== RPS17 Small ribosomal subunit protein eS17, Felis catus ==

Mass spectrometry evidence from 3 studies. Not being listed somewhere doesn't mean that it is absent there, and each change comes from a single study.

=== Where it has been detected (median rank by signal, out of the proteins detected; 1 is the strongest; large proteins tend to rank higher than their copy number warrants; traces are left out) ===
connective tissue — no. 370 of 1800 (1 study)
renal medulla — no. 840 of 2400 (1 study)
renal cortex — no. 910 of 2600 (1 study)
oocytes — no. 1400 of 3200 (1 study)
skeletal muscle — no. 1300 of 2100 (1 study)